Polar metabolites in human H1299 lung cancer cells

Extracts of control human NCI-H1299 non-small-cell lung cancer cells were analysed by hydrophilic-interaction LC-MS in positive mode. They come from work on SLC45A4, a solute carrier proposed to move putrescine into peroxisomes to supply GABA synthesis through the arginine–ornithine–putrescine pathway. The targeted panel spans amino acids, osmolytes, choline and creatine metabolites, nucleotides and polyamine-pathway intermediates.

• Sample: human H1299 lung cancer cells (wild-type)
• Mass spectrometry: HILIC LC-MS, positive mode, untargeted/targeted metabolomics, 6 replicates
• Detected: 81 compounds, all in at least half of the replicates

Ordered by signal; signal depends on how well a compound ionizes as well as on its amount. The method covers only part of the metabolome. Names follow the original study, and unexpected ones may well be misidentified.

Proline; Betaine; Glutamic acid; Creatine; Choline; Glycerophosphocholine; Carnitine; Glutathione; Isoleucine; Arginine; Glutamine; Asparagine; Leucine; GABA; Creatinine; Creatine phosphate; Phenylalanine.
Phosphocholine; Methionine; Tyrosine; Threonine; Hypotaurine; Cytosine; NAD+; UDP-N-acetylglucosamine; Methylnicotinamide; Hypoxanthine; Pyridoxine; Thiamine; Cytidine; Citrulline; Guanine; ATP; N-Acetylputrescine.
AMP; Tryptophan; Pyridoxal; Ornithine; Guanosine; CAR 16:0; Adenosine; Aspartic acid; ADP; N-Acetylornithine; N-Acetylglutamic acid; UTP; Inosine; Serine; Lysine; Argininosuccinic acid; CTP.
S-Adenosylmethionine; UMP; Indole-3-acetic acid; Cystathionine; N-Carbamoylaspartic acid; CAR 12:0; Glutathione disulfide; N-Acetylarginine; Glycerol 3-phosphate; S-Adenosylhomocysteine; UDP; AICAR: seen in 3 of 6; Glucose 6-phosphate; Cysteinesulfinic acid; Homoarginine; GTP; UDP-Glucose.
Phosphoenolpyruvic acid; Fructose 1,6-bisphosphate; Ophthalmic acid; CDP; Carnosine; GMP; CMP; GDP; CDP-choline; NADH; Dihydroxyacetone phosphate; NADPH; Acetyl-CoA.

Proline, betaine and glutamate give the strongest signals, followed by creatine, choline and glycerophosphocholine. GABA ranks among the more intense signals, above its polyamine-pathway precursors ornithine and N-acetylputrescine. Signals are ion intensities, and ionization efficiency differs between compounds, so the order is not a direct measure of relative amount.